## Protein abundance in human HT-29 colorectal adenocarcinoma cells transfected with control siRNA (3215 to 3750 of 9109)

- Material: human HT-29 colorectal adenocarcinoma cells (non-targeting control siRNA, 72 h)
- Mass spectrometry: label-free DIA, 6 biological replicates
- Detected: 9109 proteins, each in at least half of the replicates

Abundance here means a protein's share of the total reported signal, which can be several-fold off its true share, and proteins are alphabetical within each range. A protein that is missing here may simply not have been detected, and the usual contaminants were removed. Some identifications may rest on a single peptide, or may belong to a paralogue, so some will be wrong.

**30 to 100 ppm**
AAGAB [Q6PD74]; AATF [Q9NY61]; ABR [Q12979]; ACADS [P16219]; ACAP1 [Q15027]; ACBD5 [Q5T8D3]; ACOT11 [Q8WXI4]; ACP2 [P11117]; ACTR1B [P42025]; ACYP2 [P14621]; ADGB [Q8N7X0]; ADGRG1 [Q9Y653]; AFG2B [Q9BVQ7]; AGO3 [Q9H9G7]; AHR [P35869]; AIDA [Q96BJ3]; AIFM2 [Q9BRQ8]; AKAP13 [Q12802]; AKT1 [P31749]; ALDH3B1 [P43353]; ALG1 [Q9BT22]; ALG3 [Q92685]; AMFR [Q9UKV5]; ANK3 [Q12955]; ANKRD10 [Q9NXR5]; ANKRD22 [Q5VYY1]; ANLN [Q9NQW6]; ANO1 [Q5XXA6]; APOOL [Q6UXV4].
ARFGEF2 [Q9Y6D5]; ARFIP2 [P53365]; ARHGAP12 [Q8IWW6]; ARHGAP17 [Q68EM7]; ARHGAP21 [Q5T5U3]; ARHGAP23 [Q9P227]; ARHGEF12 [Q9NZN5]; ARHGEF5 [Q12774]; ARMCX3 [Q9UH62]; ARPIN [Q7Z6K5]; ARRB1 [P49407]; ASAP2 [O43150]; ASMTL [O95671]; ASPSCR1 [Q9BZE9]; ATP6AP2 [O75787]; ATPAF1 [Q5TC12]; ATXN7L3B [Q96GX2]; BABAM2 [Q9NXR7]; BACC1 [Q8IXM2]; BCL10 [O95999]; BCS1L [Q9Y276]; BDH2 [Q9BUT1]; BIN1 [O00499]; BLTP3A [Q6BDS2]; BPNT2 [Q9NX62]; BRCC3 [P46736]; BRD4 [O60885]; BSCL2 [Q96G97]; C11orf68 [Q9H3H3].
C17orf75 [Q9HAS0]; CA13 [Q8N1Q1]; CALML4 [Q96GE6]; CAMSAP3 [Q9P1Y5]; CAPN5 [O15484]; CARNMT1 [Q8N4J0]; CASP4 [P49662]; CBX8 [Q9HC52]; CC2D1A [Q6P1N0]; CCDC12 [Q8WUD4]; CCDC134 [Q9H6E4]; CCDC9 [Q9Y3X0]; CCDC93 [Q567U6]; CCDC97 [Q96F63]; CCZ1B/CCZ1 [P86790]; CD2BP2 [O95400]; CDC123 [O75794]; CDC16 [Q13042]; CDC23 [Q9UJX2]; CDC40 [O60508]; CDC42EP2 [O14613]; CDC42EP4 [Q9H3Q1]; CDKN2AIP [Q9NXV6]; CEACAM6 [P40199]; CEP192 [Q8TEP8]; CFAP58 [Q5T655]; CFDP1 [Q9UEE9]; CHD1 [O14646]; CHEK1 [O14757].
CHM [P24386]; CHTF18 [Q8WVB6]; CIB1 [Q99828]; CISD1 [Q9NZ45]; CKAP4 [Q07065]; CLDN4 [O14493]; CMC1 [Q7Z7K0]; CMTR1 [Q8N1G2]; CNN3 [Q15417]; CNNM3 [Q8NE01]; CNPY3 [Q9BT09]; COA4 [Q9NYJ1]; COG4 [Q9H9E3]; COG5 [Q9UP83]; COIL [P38432]; COMMD10 [Q9Y6G5]; COMMD2 [Q86X83]; COMMD9 [Q9P000]; COPS7A [Q9UBW8]; COQ6 [Q9Y2Z9]; COQ8A [Q8NI60]; COX6A1 [P12074]; CREBBP [Q92793]; CRNKL1 [Q9BZJ0]; CSNK1G3 [Q9Y6M4]; CTU2 [Q2VPK5]; CWC22 [Q9HCG8]; D2HGDH [Q8N465]; DCBLD2 [Q96PD2].
DCP1A [Q9NPI6]; DDRGK1 [Q96HY6]; DDX10 [Q13206]; DDX20 [Q9UHI6]; DDX28 [Q9NUL7]; DDX51 [Q8N8A6]; DECR2 [Q9NUI1]; DESI1 [Q6ICB0]; DGKH [Q86XP1]; DHRS7B [Q6IAN0]; DIAPH2 [O60879]; DIMT1 [Q9UNQ2]; DLG1 [Q12959]; DOCK5 [Q9H7D0]; DOCK9 [Q9BZ29]; DPCD [Q9BVM2]; DPEP1 [P16444]; DPF2 [Q92785]; DPM3 [Q9P2X0]; DSC2 [Q02487]; DUSP23 [Q9BVJ7]; EGFR [P00533]; EHBP1L1 [Q8N3D4]; EIF1 [P41567]; EIF2B2 [P49770]; EIF2D [P41214]; ELMOD2 [Q8IZ81]; EMC3 [Q9P0I2]; EMC6 [Q9BV81].
EML3 [Q32P44]; EPB41 [P11171]; EPHA5 [P54756]; EPHB4 [P54760]; ERAL1 [O75616]; ERAP1 [Q9NZ08]; ERCC2 [P18074]; ERCC3 [P19447]; ERGIC2 [Q96RQ1]; ESAM [Q96AP7]; ESF1 [Q9H501]; ETV6 [P41212]; EVPL [Q92817]; EXOC1 [Q9NV70]; EXOC6 [Q8TAG9]; EXOC7 [Q9UPT5]; EXOSC1 [Q9Y3B2]; EXOSC10 [Q01780]; EXOSC5 [Q9NQT4]; FADD [Q13158]; FBXL18 [Q96ME1]; FBXO22 [Q8NEZ5]; FHOD1 [Q9Y613]; FN3KRP [Q9HA64]; FOCAD [Q5VW36]; FRMD8 [Q9BZ67]; FRYL [O94915]; FTO [Q9C0B1]; FTSJ1 [Q9UET6].
FUNDC2 [Q9BWH2]; FXN [Q16595]; GABARAPL1 [Q9H0R8]; GALNT1 [Q10472]; GALNT12 [Q8IXK2]; GBF1 [Q92538]; GEMIN4 [P57678]; GGH [Q92820]; GIT1 [Q9Y2X7]; GLA [P06280]; GMPPA [Q96IJ6]; GNA13 [Q14344]; GNG5 [P63218]; GNL3L [Q9NVN8]; GNPAT [O15228]; GOLM1 [Q8NBJ4]; GOLT1B [Q9Y3E0]; GON7 [Q9BXV9]; GOPC [Q9HD26]; GPHN [Q9NQX3]; GPR107 [Q5VW38]; GRB7 [Q14451]; GRIPAP1 [Q4V328]; GSK3A [P49840]; GTF2B [Q00403]; GTF2H2 [Q13888]; GTF3C3 [Q9Y5Q9]; GTPBP10 [A4D1E9]; HACD2 [Q6Y1H2].
HACL1 [Q9UJ83]; HAGH [Q16775]; HEATR3 [Q7Z4Q2]; HEBP1 [Q9NRV9]; HECTD4 [Q9Y4D8]; HELZ2 [Q9BYK8]; HIKESHI [Q53FT3]; HIRA [P54198]; HK2 [P52789]; HNMT [P50135]; HRAS [P01112]; HS1BP3 [Q53T59]; HSD17B8 [Q92506]; ID1 [P41134]; IFI35 [P80217]; IMPA2 [O14732]; INCENP [Q9NQS7]; IRAK1 [P51617]; IRAK3 [Q9Y616]; IRF2BP1 [Q8IU81]; IRS1 [P35568]; ITCH [Q96J02]; IVNS1ABP [Q9Y6Y0]; JTB [O76095]; KGD4 [P82909]; KIAA0319L [Q8IZA0]; KIAA2013 [Q8IYS2]; KIF11 [P52732]; KIF4B [Q2VIQ3].
KLC1 [Q07866]; KNTC1 [P50748]; KRAS [P01116]; KRTCAP2 [Q8N6L1]; LAMB1 [P07942]; LARS2 [Q15031]; LEMD2 [Q8NC56]; LGALS9 [O00182]; LGMN [Q99538]; LIPA [P38571]; LLPH [Q9BRT6]; LRRC1 [Q9BTT6]; LRRFIP2 [Q9Y608]; LRSAM1 [Q6UWE0]; LSM12 [Q3MHD2]; LYN [P07948]; LZTFL1 [Q9NQ48]; MAK16 [Q9BXY0]; MAOB [P27338]; MAP1LC3B2/MAP1LC3B [A6NCE7]; MAP1S [Q66K74]; MAPRE2 [Q15555]; MCMBP [Q9BTE3]; MCU [Q8NE86]; MDC1 [Q14676]; MDK [P21741]; MECP2 [P51608]; MED13L [Q71F56]; MED14 [O60244].
MED15 [Q96RN5]; MED23 [Q9ULK4]; MEN1 [O00255]; MET [P08581]; MIA3 [Q5JRA6]; MICAL2 [O94851]; MLKL [Q8NB16]; MOB2 [Q70IA6]; MORC2 [Q9Y6X9]; MPI [P34949]; MRPL10 [Q7Z7H8]; MRPL40 [Q9NQ50]; MRPS11 [P82912]; MRPS25 [P82663]; MRPS6 [P82932]; MRPS9 [P82933]; MSRB2 [Q9Y3D2]; MT-CO1 [P00395]; MT-ND2 [P03891]; MTOR [P42345]; MTX2 [O75431]; MYO19 [Q96H55]; MYO1E [Q12965]; MYO5C [Q9NQX4]; NAA16 [Q6N069]; NAA35 [Q5VZE5]; NADK2 [Q4G0N4]; NBAS [A2RRP1]; NCAPG [Q9BPX3].
NCK1 [P16333]; NDC1 [Q9BTX1]; NDUFAF4 [Q9P032]; NDUFB8 [O95169]; NECAP1 [Q8NC96]; NELFA [Q9H3P2]; NEMF [O60524]; NFIA [Q12857]; NFKB1 [P19838]; NFYC [Q13952]; NIPSNAP3A [Q9UFN0]; NISCH [Q9Y2I1]; NIT1 [Q86X76]; NLRP13 [Q86W25]; NMI [Q13287]; NOC3L [Q8WTT2]; NOP53 [Q9NZM5]; NOP9 [Q86U38]; NRM [Q8IXM6]; NSA2 [O95478]; NT5DC2 [Q9H857]; NUCKS1 [Q9H1E3]; NUDCD3 [Q8IVD9]; NUDT15 [Q9NV35]; NUDT16L1 [Q9BRJ7]; NUDT19 [A8MXV4]; NUDT3 [O95989]; NUDT9 [Q9BW91]; NUP188 [Q5SRE5].
NUP58 [Q9BVL2]; NXF1 [Q9UBU9]; OARD1 [Q9Y530]; OAS1 [P00973]; OCLN [Q16625]; OGFOD3 [Q6PK18]; ORC2 [Q13416]; ORC3 [Q9UBD5]; ORC4 [O43929]; OSBPL10 [Q9BXB5]; OSBPL2 [Q9H1P3]; OTUD4 [Q01804]; OXA1L [Q15070]; OXNAD1 [Q96HP4]; OXR1 [Q8N573]; PABIR2 [Q7Z309]; PAK1IP1 [Q9NWT1]; PALS2 [Q9NZW5]; PAM [P19021]; PANK4 [Q9NVE7]; PARN [O95453]; PCBP3 [P57721]; PCCA [P05165]; PCNX4 [Q63HM2]; PCTP [Q9UKL6]; PELO [Q9BRX2]; PFKFB4 [Q16877]; PIK3R4 [Q99570]; PITPNA [Q00169].
PLAAT3 [P53816]; PLEKHG3 [A1L390]; PLPBP [O94903]; PML [P29590]; POLR1B [Q9H9Y6]; PPFIA1 [Q13136]; PPIL4 [Q8WUA2]; PPM1A [P35813]; PPP1R2 [P41236]; PPP4R3A [Q6IN85]; PPP6R1 [Q9UPN7]; PPWD1 [Q96BP3]; PRIM1 [P49642]; PRPSAP2 [O60256]; PRTFDC1 [Q9NRG1]; PSMB8 [P28062]; PSME4 [Q14997]; PSMG3 [Q9BT73]; PTGFRN [Q9P2B2]; PTGS1 [P23219]; PTPN12 [Q05209]; PTPN2 [P17706]; PTPN6 [P29350]; PXMP2 [Q9NR77]; QRICH1 [Q2TAL8]; RAB23 [Q9ULC3]; RAB3GAP1 [Q15042]; RAF1 [P04049]; RAP2B [P61225].
RB1 [P06400]; RBFOX2 [O43251]; RBM15B [Q8NDT2]; RBM22 [Q9NW64]; RBM27 [Q9P2N5]; RCOR3 [Q9P2K3]; RDH10 [Q8IZV5]; RELCH [Q9P260]; REPIN1 [Q9BWE0]; RETREG3 [Q86VR2]; RHPN2 [Q8IUC4]; RIGI [O95786]; RIN1 [Q13671]; RNASEH2A [O75792]; RNASEH2C [Q8TDP1]; RNF2 [Q99496]; RNF20 [Q5VTR2]; ROR1 [Q01973]; RPP25 [Q9BUL9]; RPP38 [P78345]; RPS6KA5 [O75582]; RRP8 [O43159]; RSF1 [Q96T23]; RUFY1 [Q96T51]; RXRA [P19793]; SAC3D1 [A6NKF1]; SAP30BP [Q9UHR5]; SBNO1 [A3KN83]; SCAF11 [Q99590].
SCAF4 [O95104]; SCAMP4 [Q969E2]; SCLY [Q96I15]; SDAD1 [Q9NVU7]; SDC4 [P31431]; SDF2 [Q99470]; SDF2L1 [Q9HCN8]; SEC24A [O95486]; SELENOI [Q9C0D9]; SETD3 [Q86TU7]; SFXN2 [Q96NB2]; SH2B1 [Q9NRF2]; SIPA1 [Q96FS4]; SLC25A40 [Q8TBP6]; SLC29A1 [Q99808]; SLC30A1 [Q9Y6M5]; SLC31A1 [O15431]; SLC35F2 [Q8IXU6]; SMAD1 [Q15797]; SMARCD2 [Q92925]; SMPD4 [Q9NXE4]; SNAPIN [O95295]; SNF8 [Q96H20]; SNRNP27 [Q8WVK2]; SNTB2 [Q13425]; SNUPN [O95149]; SNX6 [Q9UNH7]; SNX9 [Q9Y5X1]; SOX9 [P48436].
SP100 [P23497]; SPTBN2 [O15020]; SRPK2 [P78362]; SSR3 [Q9UNL2]; STAM2 [O75886]; STK38 [Q15208]; STRIP1 [Q5VSL9]; STRN [O43815]; SUGP2 [Q8IX01]; SUN1 [O94901]; SURF2 [Q15527]; SURF6 [O75683]; SUSD1 [Q6UWL2]; SUZ12 [Q15022]; TACC1 [O75410]; TACSTD2 [P09758]; TAF9 [Q16594]; TANK [Q92844]; TBC1D10B [Q4KMP7]; TBC1D9B [Q66K14]; TCIRG1 [Q13488]; TEAD1 [P28347]; TEX10 [Q9NXF1]; TFCP2 [Q12800]; TFE3 [P19532]; THADA [Q6YHU6]; THAP11 [Q96EK4]; THG1L [Q9NWX6]; THOC7 [Q6I9Y2].
TIMM23 [O14925]; TIPRL [O75663]; TJP3 [O95049]; TM9SF1 [O15321]; TMED1 [Q13445]; TMED5 [Q9Y3A6]; TMEM14C [Q9P0S9]; TMEM223 [A0PJW6]; TMEM87B [Q96K49]; TMTC3 [Q6ZXV5]; TNFAIP2 [Q03169]; TNS3 [Q68CZ2]; TOB1 [P50616]; TOR1B [O14657]; TP53BP2 [Q13625]; TP53I11 [O14683]; TP53I3 [Q53FA7]; TPRG1L [Q5T0D9]; TPRKB [Q9Y3C4]; TRAPPC12 [Q8WVT3]; TRIM33 [Q9UPN9]; TSEN34 [Q9BSV6]; TSPAN14 [Q8NG11]; TSPAN15 [O95858]; TSPAN6 [O43657]; TTC38 [Q5R3I4]; TUBGCP2 [Q9BSJ2]; UBE2A [P49459]; UBE2O [Q9C0C9].
UBE2R2 [Q712K3]; UBE2S [Q16763]; UBE2T [Q9NPD8]; UBR5 [O95071]; UBR7 [Q8N806]; UBXN4 [Q92575]; URI1 [O94763]; USP16 [Q9Y5T5]; USP3 [Q9Y6I4]; USP48 [Q86UV5]; UTP23 [Q9BRU9]; UTP25 [Q68CQ4]; VIRMA [Q69YN4]; VKORC1 [Q9BQB6]; VPS11 [Q9H270]; VPS13C [Q709C8]; VPS33B [Q9H267]; VPS37B [Q9H9H4]; VPS39 [Q96JC1]; VPS51 [Q9UID3]; VPS53 [Q5VIR6]; WAPL [Q7Z5K2]; WDR33 [Q9C0J8]; WDR55 [Q9H6Y2]; WDR62 [O43379]; WDR74 [Q6RFH5]; WNK1 [Q9H4A3]; WSCD2 [Q2TBF2]; XAB2 [Q9HCS7].
XPO4 [Q9C0E2]; YIPF4 [Q9BSR8]; YME1L1 [Q96TA2]; YRDC [Q86U90]; YTHDF1 [Q9BYJ9]; YY1 [P25490]; ZC3H4 [Q9UPT8]; ZC3HC1 [Q86WB0]; ZDHHC13 [Q8IUH4]; ZFR [Q96KR1]; ZMYM2 [Q9UBW7]; ZNF431 [Q8TF32]; ZNG1B [Q8IUF1]; ZNHIT2 [Q9UHR6].